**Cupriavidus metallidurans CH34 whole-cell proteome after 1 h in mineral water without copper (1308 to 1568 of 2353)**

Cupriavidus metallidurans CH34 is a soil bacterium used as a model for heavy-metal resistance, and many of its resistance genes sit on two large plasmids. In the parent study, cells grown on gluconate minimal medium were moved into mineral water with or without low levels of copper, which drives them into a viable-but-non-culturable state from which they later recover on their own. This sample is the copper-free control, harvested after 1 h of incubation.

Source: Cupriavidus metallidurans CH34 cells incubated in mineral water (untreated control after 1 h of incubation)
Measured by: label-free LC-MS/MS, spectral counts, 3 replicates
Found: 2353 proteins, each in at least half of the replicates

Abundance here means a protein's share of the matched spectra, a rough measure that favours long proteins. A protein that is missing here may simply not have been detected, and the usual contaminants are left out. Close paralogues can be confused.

rank	gene_name	accession	description	amount (ppm)	seen_in
1308	Rmet_4740	Q1LE24	GCN5-related N-acetyltransferase	140	3/3
1309	yceG	Q1LMB8	Endolytic murein transglycosylase	140	3/3
1310	cbbI1	Q1LN72	Ribose-5-phosphate isomerase A	140	3/3
1311	Rmet_4613	Q1LEF1	Acyl-CoA dehydrogenase-like protein	140	3/3
1312	Rmet_0110	Q1LS80	HAD-superfamily hydrolase, subfamily IA	140	3/3
1313	psd	Q1LFU3	Phosphatidylserine decarboxylase proenzyme	140	3/3
1314	Rmet_1319	Q1LNS4	4-hydroxy-2-oxovalerate aldolase 1	140	3/3
1315	ribA	Q1LRZ6	GTP cyclohydrolase-2	140	3/3
1316	poxR	Q1LMF9	Transcriptional regulator of phenol hydroxylase genes, Fis family	140	3/3
1317	Rmet_5780	Q1LB37	VIT family protein	140	3/3
1318	Rmet_2126	Q1LLH1	Transcriptional regulator, LysR-family	140	3/3
1319	Rmet_5878	Q1LAT9	Gluconate 5-dehydrogenase (5-keto-D-gluconate 5-reductase)	140	3/3
1320	Rmet_0896	Q1LPZ4	Transcription regulator protein	140	3/3
1321	selD	Q1LGJ8	Selenide, water dikinase	140	3/3
1322	phnF	Q1LQC3	Putative DNA-binding transcriptional regulator of phosphonate uptake and biodegradation	140	3/3
1323	ydiU	Q1LM83	Protein nucleotidyltransferase YdiU	140	3/3
1324	Rmet_2205	Q1LL92	Soluble lytic murein transglycosylase or related regulatory protein	140	3/3
1325	Rmet_5877	Q1LAU0	Putative branched-chain amino acid ABC transporter, periplasmic component	130	2/3
1326	Rmet_3969	Q1LG89	Histidine kinase	130	3/3
1327	Rmet_4747	Q1LE17	CREA signal peptide protein	130	3/3
1328	Rmet_3730	Q1LGX4	FUSC family protein	130	3/3
1329	Rmet_0157	Q1LS33	3-deoxy-D-manno-oct-2-ulosonic acid (Kdo) hydroxylase	130	3/3
1330	plcN2	Q1LEE0	Phospholipase C	130	3/3
1331	Rmet_5488	Q1LBX9	ATP-dependent endonuclease	130	3/3
1332	Rmet_0097	Q1LS93	SPOR domain-containing protein	130	3/3
1333	Rmet_4989	Q1LDC5	Putative endonuclease/exonuclease/phosphatase	130	3/3
1334	Rmet_5007	Q1LDA7	Cell envelope biogenesis protein TolA	130	3/3
1335	moaE	Q1LLY5	MPT synthase subunit 2	130	3/3
1336	ycbL	Q1LHS1	Putative metal-binding hydrolase	130	3/3
1337	mobB	Q1LRF8	Molybdopterin-guanine dinucleotide biosynthesis protein B	130	3/3
1338	ugpC	Q1LLP5	sn-glycerol-3-phosphate import ATP-binding protein UgpC	130	3/3
1339	hoxO	Q1LNV0	Hydrogenase expression/formation protein	130	3/3
1340	gmhB	Q1LR95	D,D-heptose 1,7-bisphosphate phosphatase	130	3/3
1341	aidB	Q1LS29	Isovaleryl CoA dehydrogenase	130	3/3
1342	Rmet_1320	Q1LNS3	Acetaldehyde dehydrogenase 1	130	3/3
1343	Rmet_2638	Q1LK11	Putative ATP-ase	130	3/3
1344	Rmet_0267	Q1LRS3	SURF1-like protein	130	3/3
1345	Rmet_4833	Q1LDT1	DUF1844 domain-containing protein	130	3/3
1346	Rmet_0071	Q1LSB9	ABC-type transporter, ATPase component	130	3/3
1347	Rmet_2163	Q1LLD4	HTH cro/C1-type domain-containing protein	130	3/3
1348	rhsA	Q1L9Q4	Rhs-related transmembrane protein	130	3/3
1349	Rmet_2626	Q1LK23	DUF2782 domain-containing protein	130	3/3
1350	metN	Q1LQF6	Methionine import ATP-binding protein MetN	130	3/3
1351	Rmet_1140	Q1LPA0	NAD binding site:FAD dependent oxidoreductase	130	3/3
1352	ptpS	Q1LN21	6-carboxy-5,6,7,8-tetrahydropterin synthase	130	3/3
1353	metXS	Q1LS47	Homoserine O-succinyltransferase	130	3/3
1354	Rmet_5280	Q1LCI7	Uncharacterized protein	130	3/3
1355	Rmet_3062	Q1LIU2	Thioredoxin-like protein	130	3/3
1356	Rmet_0707	Q1LQI3	VacJ	130	3/3
1357	rpmI	Q1LP78	Large ribosomal subunit protein bL35	130	3/3
1358	otsB	Q1LRI5	Trehalose 6-phosphate phosphatase	130	3/3
1359	hmvC	Q1LGM0	Heavy metal cation tricomponent efflux outer membrane porin HmvC (CzcC-like)	130	3/3
1360	mnmE	Q1LH94	tRNA modification GTPase MnmE	130	3/3
1361	coxA	Q1LRS8	Cytochrome c oxidase subunit 1	130	3/3
1362	Rmet_1016	Q1LPM4	Transcriptional regulator, TetR/AcrR-family	130	3/3
1363	Rmet_2613	Q1LK36	Alkaline phosphatase	130	3/3
1364	Rmet_2711	Q1LJU2	Type I secretion outer membrane efflux protein (TolC-like)	130	3/3
1365	Rmet_3	Q1LHM0	Bifunctional protein: Zn-dependent hydrolase including glyoxylases (N-terminal) and Rhodanese-related sulfurtransferase (C-terminal)	130	3/3
1366	Rmet_5531	Q1LBT6	Putative transcriptional regulator, GntR-family (HTH)	130	3/3
1367	Rmet_3368	Q1LHY6	N-acetyltransferase domain-containing protein	130	3/3
1368	Rmet_3067	Q1LIT7	Znf/thioredoxin_put domain-containing protein	130	3/3
1369	Rmet_1394	Q1LNJ9	Acyl-CoA-binding protein	130	3/3
1370	otsA	Q1LRI3	Trehalose-6-phosphate synthase	120	3/3
1371	Rmet_2450	Q1LKJ9	Uncharacterized protein	120	3/3
1372	fieF	Q1LHU8	Cation Diffusion Factor, metal efflux system component	120	3/3
1373	Rmet_0048	Q1LSE2	Lipoprotein membrane protein	120	3/3
1374	Rmet_2124	Q1LLH3	Hydroxymethylglutaryl-CoA lyase	120	3/3
1375	pldB	Q1LHI2	Lysophospholipase	120	3/3
1376	Rmet_0218	Q1LRX2	ABC-type transporter, periplasmic component: HAAT family	120	3/3
1377	Rmet_0019	Q1LSH1	Putative beta-lactamase-like protein	120	3/3
1378	corA	Q1LIV2	Magnesium transport protein CorA	120	3/3
1379	lolD	Q1LPJ9	Lipoprotein-releasing system ATP-binding protein LolD	120	3/3
1380	uspA12	Q1LEP4	Universal stress protein	120	3/3
1381	Rmet_0902	Q1LPY8	Cytokinin riboside 5'-monophosphate phosphoribohydrolase	120	3/3
1382	Rmet_3989	Q1LG69	BLUF domain-containing protein	120	3/3
1383	Rmet_5158	Q1LCV9	Acyl-CoA ligase putative o-succinylbenzoate-CoA ligase	120	3/3
1384	Rmet_0336	Q1LRK4	Putative regulatory protein, IclR family	120	3/3
1385	rlmD	Q1LLI5	23S rRNA (uracil(1939)-C(5))-methyltransferase RlmD	120	3/3
1386	pilI	Q1LQL9	Type IV pilus signal transduction protein PilI	120	3/3
1387	pcaB	Q1LG43	3-carboxy-cis,cis-muconate cycloisomerase	120	3/3
1388	yrbD	Q1LI97	Toluene transporter subunit: membrane component of ABC superfamily	120	3/3
1389	Rmet_4994	Q1LDC0	Porin, Gram-negative type	120	3/3
1390	Rmet_3668	Q1LH36	3-oxoacid CoA-transferase, subunit B	120	3/3
1391	ispD	Q1LLZ3	2-C-methyl-D-erythritol 4-phosphate cytidylyltransferase	120	3/3
1392	rimM	Q1LQE1	Ribosome maturation factor RimM	120	3/3
1393	Rmet_2771	Q1LJN2	Translocation and assembly module TamB C-terminal domain-containing protein	120	3/3
1394	cmk	Q1LQG9	Cytidylate kinase	120	3/3
1395	Rmet_4898	Q1LDL6	Putative patatin-like phospholipase	120	3/3
1396	Rmet_2448	Q1LKK1	LUD_dom domain-containing protein	120	3/3
1397	ybiC	Q1LMV9	Hydroxyacid dehydrogenase	120	3/3
1398	cysI	Q1LJI7	Sulfite reductase, beta subunit (Hemoprotein with two 4Fe-4S domains)	120	3/3
1399	Rmet_0705	Q1LQI5	ABC transporter-related protein	120	3/3
1400	Rmet_3963	Q1LG95	DUF1468 domain-containing protein	120	3/3
1401	Rmet_3667	Q1LH37	3-oxoacid CoA-transferase, subunit A	120	3/3
1402	Rmet_3040	Q1LIW4	Thiamine biosynthesis protein ThiF	120	3/3
1403	paaK	Q1LII9	Phenylacetate-coenzyme A ligase	120	3/3
1404	Rmet_3561	Q1LHE3	DUF4390 domain-containing protein	120	3/3
1405	bcsZ	Q1LL46	Glucanase	120	3/3
1406	murI	Q1LL23	Glutamate racemase	120	3/3
1407	Rmet_5068	Q1LD46	Putative acetyltransferase, GNAT family	120	3/3
1408	xdhA	Q1LPZ7	Xanthine dehydrogenase, iron-sulfur cluster and FAD-binding subunit A	120	3/3
1409	mutS	Q1LPG5	DNA mismatch repair protein MutS	120	3/3
1410	iscU	Q1LPL4	Iron-sulfur cluster assembly scaffold protein IscU	120	3/3
1411	Rmet_2342	Q1LKV7	Putative AAA ATPase, central region	120	3/3
1412	Rmet_3585	Q1LHB9	Putative two-component response regulator	120	3/3
1413	paaG	Q1LPR7	Acyl-CoA hydratase	120	3/3
1414	emrA	Q1LLS0	Multidrug efflux system (MFS family)	120	3/3
1415	dut	Q1LJB4	Deoxyuridine 5'-triphosphate nucleotidohydrolase	120	3/3
1416	rfaF	Q1LR49	ADP-heptose:LPS heptosyltransferase II	120	3/3
1417	bolA	Q1LM80	Regulator of penicillin binding proteins and beta lactamase transcription (Morphogene)	120	3/3
1418	Rmet_3608	Q1LH96	Transcriptional regulator, TetR-family	120	3/3
1419	Rmet_0869	Q1LQ21	FAD dependent oxidoreductase	120	3/3
1420	Rmet_3160	Q1LIJ4	DUF2891 domain-containing protein	120	3/3
1421	Rmet_3982	Q1LG76	Putative short-chain dehydrogenase/reductase	120	3/3
1422	Rmet_1844	Q1LMA3	Macro domain-containing protein	120	3/3
1423	Rmet_2161	Q1LLD6	Piwi domain-containing protein	120	3/3
1424	tnpA	Q1LL29	Mutator family transposase	120	3/3
1425	ompB	Q1LLZ9	Histidine kinase	120	3/3
1426	folP	Q1LLB0	Dihydropteroate synthase	120	3/3
1427	Rmet_3937	Q1LGC1	Putative transcriptional regulator	120	3/3
1428	Rmet_5936	Q1LAN1	Putative monooxygenase with luciferase-like ATPase activity	120	3/3
1429	rbbA	Q1LMR1	Fused ribosome-associated ATPase: ATP-binding protein ATP-binding protein membrane protein	120	3/3
1430	Rmet_4894	Q1LDM0	Cyclic nucleotide-regulated FAD-dependent pyridine nucleotide-disulphide oxidoreductase	110	3/3
1431	Rmet_1039	Q1LPK1	Regulatory protein, RpfE type	110	3/3
1432	dcd	Q1LJP8	dCTP deaminase	110	3/3
1433	Rmet_5070	Q1LD45	O-methyltransferase, family 2	110	3/3
1434	rpoZ	Q1LQ33	DNA-directed RNA polymerase subunit omega	110	3/3
1435	Rmet_1938	Q1LM09	DUF3830 family protein	110	3/3
1436	cbbZ2	Q1LIH7	Phosphoglycolate phosphatase	110	3/3
1437	Rmet_3070	Q1LIT4	Outer membrane lipoprotein	110	3/3
1438	yedY	Q1LI76	Protein-methionine-sulfoxide reductase catalytic subunit MsrP	110	3/3
1439	Rmet_4636	Q1LEC8	Putative cytochrome c	110	3/3
1440	trmB	Q1LJU9	tRNA (guanine-N(7)-)-methyltransferase	110	3/3
1441	nhoA	Q1LE20	Arylamine N-acetyltransferase	110	3/3
1442	Rmet_0996	Q1LPP4	Peptidase S8 and S53, subtilisin, kexin, sedolisin	110	3/3
1443	Rmet_3726	Q1LGX8	WHy domain-containing protein	110	3/3
1444	dacB	Q1LR32	D-Alanyl-D-alanine carboxypeptidase, S13 family	110	3/3
1445	dnaE	Q1LQD6	DNA-directed DNA polymerase	110	3/3
1446	Rmet_3848	Q1LGL0	Putative 3-demethylubiquinone-9 3-methyltransferase	110	3/3
1447	Rmet_2488	Q1LKG1	Transcriptional regulator, GntR-family	110	3/3
1448	cupC	Q1LHH9	Copper chaperone, heavy metal ion binding (Modular protein)	110	3/3
1449	coaE	Q1LIP3	Dephospho-CoA kinase	110	3/3
1450	Rmet_5094	Q1LD23	Enoyl-CoA hydratase	110	3/3
1451	Rmet_2608	Q1LK41	GatB/YqeY domain-containing protein	110	3/3
1452	cupA	Q1LHI0	P-type ATPase CupA	110	3/3
1453	Rmet_2155	Q1LLE2	Cytochrome c family protein	110	3/3
1454	Rmet_1578	Q1LN15	Penicillin amidase or acylase	110	3/3
1455	Rmet_2490	Q1LKF9	Putative citrate lyase beta subunit (CitE)	110	3/3
1456	Rmet_0853	Q1LQ37	Serine/threonine protein phosphatase	110	3/3
1457	Rmet_4748	Q1LE16	Thioesterase superfamily	110	3/3
1458	ybbA	Q1LM67	Putative transporter, ATP-binding component (ABC superfamily)	110	3/3
1459	Rmet_4027	Q1LG31	Proline iminopeptidase	110	3/3
1460	Rmet_3453	Q1LHQ1	Metalloprotease	110	3/3
1461	Rmet_1158	Q1LP82	RidA family protein	110	3/3
1462	Rmet_2772	Q1LJN1	Outer membrane protein	110	3/3
1463	pilN	Q1LI83	Tfp pilus assembly protein PilN	110	3/3
1464	Rmet_2792	Q1LJL1	EVE domain-containing protein	110	3/3
1465	Rmet_1697	Q1LMP8	Histidine kinase	110	3/3
1466	Rmet_2954	Q1LJ49	Uncharacterized YceI-like periplasmic protein	110	3/3
1467	Rmet_0377	Q1LRG3	DUF502 domain-containing protein	110	3/3
1468	Rmet_0185	Q1LS05	Lipoprotein	110	3/3
1469	secY	Q1LI57	Protein translocase subunit SecY	110	3/3
1470	hslV	Q1LS59	ATP-dependent protease subunit HslV	110	3/3
1471	uspA10	Q1LEW0	Universal stress protein	110	3/3
1472	Rmet_0871	Q1LQ19	Methyltranfer_dom domain-containing protein	110	3/3
1473	hpcD	Q1LE31	5-carboxymethyl-2-hydroxymuconate isomerase	110	3/3
1474	Rmet_4720	Q1LE44	Putative homoserine O-acetyltransferase (MetX-like)	100	3/3
1475	Rmet_4512	Q1LEP9	Protein CyaE	100	3/3
1476	Rmet_1640	Q1LMV3	ABC-type transporter, periplasmic component possible urea/short-chain amide ABC transporter up with Au	100	3/3
1477	Rmet_0610	Q1LQT0	Acyl-CoA synthetase (AMP-forming)/AMP-acid ligase II	100	3/3
1478	Rmet_4002	Q1LG56	Probable two-component response regulator with EAL domain, transcription regulator protein	100	3/3
1479	Rmet_2888	Q1LJB5	Putative bacterial luciferase-likee oxidoreductase protein	100	3/3
1480	Rmet_5403	Q1LC64	DUF2252 domain-containing protein	100	3/3
1481	Rmet_2215	Q1LL82	Rhodanese-related sulfurtransferase	100	3/3
1482	Rmet_0338	Q1LRK2	Beta-lactamase-like protein	100	3/3
1483	Rmet_0877	Q1LQ13	DUF4136 domain-containing protein	100	3/3
1484	uppP	Q1LJU8	Undecaprenyl-diphosphatase	100	3/3
1485	pth	Q1LRQ3	Peptidyl-tRNA hydrolase	100	3/3
1486	Rmet_1402	Q1LNJ1	Carboxypeptidase regulatory-like domain-containing protein	100	3/3
1487	uvrB	Q1LPM1	UvrABC system protein B	100	3/3
1488	gpsA	Q1LRT5	Glycerol-3-phosphate dehydrogenase [NAD(P)+]	100	3/3
1489	Rmet_0894	Q1LPZ6	Transcriptional regulator, LysR-family	100	3/3
1490	truB	Q1LLR8	tRNA pseudouridine synthase B	100	3/3
1491	Rmet_6287	Q5NV37	Lipoprotein transmembrane	100	3/3
1492	phnC2	Q1LJ08	Phosphonates import ATP-binding protein PhnC 2	100	3/3
1493	Rmet_0664	Q1LQM6	TPM_phosphatase domain-containing protein	100	3/3
1494	Rmet_5044	Q1LD70	Mechanosensitive ion channel family protein (MscS-type)	100	3/3
1495	Rmet_5798	Q1LB19	Two component transcriptional regulator, winged helix family	100	3/3
1496	Rmet_0233	Q1LRV7	Thiol-disulfide isomerase-like and thioredoxin-like protein	100	3/3
1497	Rmet_5809	Q1LB08	Ribonuclease BN, putative	100	3/3
1498	Rmet_5905	Q1LAR2	Transcriptional regulator, LysR-family	100	3/3
1499	glxR	Q1LHQ4	Tartronate semialdehyde reductase, NADH-dependent	100	3/3
1500	Rmet_0121	Q1LS69	Beta-lactamase-like protein	100	3/3
1501	Rmet_2373	Q1LKS6	Uncharacterized protein	100	3/3
1502	trpG	Q1LIH5	Bifunctional protein	100	3/3
1503	Rmet_1845	Q1LMA2	Putative peptidase, S33 family	100	3/3
1504	copC1	Q1LA53	CopC Copper resistance protein, ''E set domains'' superfamily CopC Cu(II) binding protein	99	3/3
1505	glnK	Q1LRV0	Nitrogen regulatory protein PII-2	96	3/3
1506	kdtA	Q1LJT9	3-deoxy-D-manno-octulosonic acid transferase	95	3/3
1507	catC2	Q1LE87	Muconolactone Delta-isomerase	95	3/3
1508	Rmet_1198	Q1LP42	Putative 20S proteasome, A and B subunits	95	3/3
1509	cysP	Q1LNM4	Sulfate transporter subunit periplasmic-binding component of ABC superfamily	95	3/3
1510	Rmet_2248	Q1LL49	Uncharacterized protein	95	3/3
1511	mrdA	Q1LSD6	Peptidoglycan D,D-transpeptidase MrdA	95	3/3
1512	Rmet_5643	Q1LBH4	Putative transcriptional regulator, TetR family	95	3/3
1513	fkpB	Q1LJD4	Peptidyl-prolyl cis-trans isomerase	95	3/3
1514	atpF	Q1LHK6	ATP synthase subunit b	95	3/3
1515	sco2	Q1LRR9	Cytochrome oxidase assembly protein, Sco1/SenC family	95	3/3
1516	Rmet_5779	Q1LB38	Uncharacterized protein	95	3/3
1517	dctD	Q1LRW0	Response regulator of C4-dicarboxylate transportsystem	95	3/3
1518	coaX	Q1LSB6	Type III pantothenate kinase	95	3/3
1519	Rmet_3925	Q1LGD3	Multidrug efflux system protein	95	3/3
1520	Rmet_6076	Q1LA91	Uncharacterized protein	95	3/3
1521	nrdR	Q1LJX2	Transcriptional repressor NrdR	95	3/3
1522	Rmet_5104	Q1LD13	Nicotinamide-nucleotide adenylyltransferase	95	3/3
1523	ureG	Q1LPS6	Urease accessory protein UreG	94	3/3
1524	Rmet_2367	Q1LKT2	DrsE domain-containing protein	94	3/3
1525	Rmet_4387	Q1LF24	Monooxygenase, FAD-binding:FAD dependent oxidoreductase:Tryptophan halogenase	94	3/3
1526	Rmet_0095	Q1LS95	DUF1840 domain-containing protein	94	3/3
1527	Rmet_2498	Q1LKF1	Tetratricopeptide repeat protein	94	3/3
1528	gspF	Q1LHW0	General secretory pathway component, cryptic	94	3/3
1529	grxC	Q1LRT8	Glutaredoxin	94	3/3
1530	Rmet_6055	Q1LAB2	Uncharacterized protein	94	3/3
1531	pilF	Q1LLI9	Type IV pilus biogenesis protein PilF	94	3/3
1532	Rmet_4163	Q1LFP6	LysM domain-containing protein	94	3/3
1533	cobU	Q1LJM4	Bifunctional adenosylcobalamin biosynthesis protein	94	3/3
1534	bugT	Q1LDN8	Extra-cytoplasmic solute receptor	94	3/3
1535	spoT	Q1LQ32	Bifunctional (P)ppGpp synthetase II and guanosine-3',5'-bis pyrophosphate 3'-pyrophosphohydrolase	94	3/3
1536	Rmet_2691	Q1LJW2	AB hydrolase-1 domain-containing protein	90	3/3
1537	ampC	Q1LMH1	Beta-lactamase	90	3/3
1538	Rmet_4220	Q1LFI9	Alpha/beta hydrolase fold protein	90	3/3
1539	Rmet_0312	Q1LRM8	Putative transporter	90	3/3
1540	Rmet_0465	Q1LR75	DNA-binding response regulator in two-component regulatory system with Rmet_0464	90	3/3
1541	Rmet_3827	Q1LGM9	DUF938 domain-containing protein	90	3/3
1542	Rmet_2411	Q1LKN8	EF-P arginine rhamnosyltransferase	90	3/3
1543	Rmet_4432	Q1LEX9	Transcriptional regulator, IclR family	90	3/3
1544	Rmet_4484	Q1LES7	Bifunctional deaminase-reductase-like protein	90	3/3
1545	Rmet_6408	D3DXK6	Putative rhodanese-related sulfurtransferase	90	3/3
1546	Rmet_3049	Q1LIV5	Competence/damage-induced protein, CinA-like protein	90	3/3
1547	exbB2	Q1LR03	Biopolymer transport channel protein	90	3/3
1548	rbfA	Q1LLR7	Ribosome-binding factor A	89	3/3
1549	nodI	Q1LKJ2	Nod factor export ATP-binding protein I	89	3/3
1550	Rmet_4813	Q1LDV1	Putative short-chain dehydrogenase/reductase SDR	89	3/3
1551	Rmet_1974	Q1LLX3	DUF47 domain-containing protein	89	3/3
1552	Rmet_2593	Q1LK56	Glycosyltransferase (Family 28)	89	3/3
1553	queC	Q1LJY1	7-cyano-7-deazaguanine synthase	89	3/3
1554	Rmet_2114	Q1LLI3	3'-5' exonuclease	89	3/3
1555	Rmet_4524	Q1LEN7	Negative transcriptional regulator	89	3/3
1556	coxC	Q1LRS5	Cytochrome aa3 subunit 3	89	3/3
1557	lolE	Q1LPZ2	ABC-type transporter involved in lysophospholipase L1 biosynthesis, permease component	89	3/3
1558	Rmet_2363	Q1LKT6	Integrase	89	3/3
1559	cbbZ1	Q1LN79	Phosphoglycolate phosphatase (PGP)	89	3/3
1560	Rmet_1210	Q1LP30	ABC transporter, inner membrane subunit	89	3/3
1561	Rmet_3342	Q1LI12	DUF488 domain-containing protein	89	3/3
1562	Rmet_1152	Q1LP88	Transcriptional regulator, LuxR family	89	3/3
1563	ybcJ	Q1LQ73	Putative RNA-binding protein	89	3/3
1564	yraO	Q1LHS5	Phosphoheptose isomerase	89	3/3
1565	Rmet_2828	Q1LJH5	Putative superfamily S-adenosyl-L-methionine-dependent methyltransferase	89	3/3
1566	tomA1	Q1LNR3	Phenol hydroxylase P1 protein (Phenol 2-monooxygenase P1 component)(Protein belongs to CMGI-2)	89	3/3
1567	Rmet_5473	Q1LBZ4	Mandelate racemase/muconate lactonizing enzyme	89	3/3
1568	Rmet_2035	Q1LLR2	Putative transcriptional regulator (ScpB/YpuH-like)	89	3/3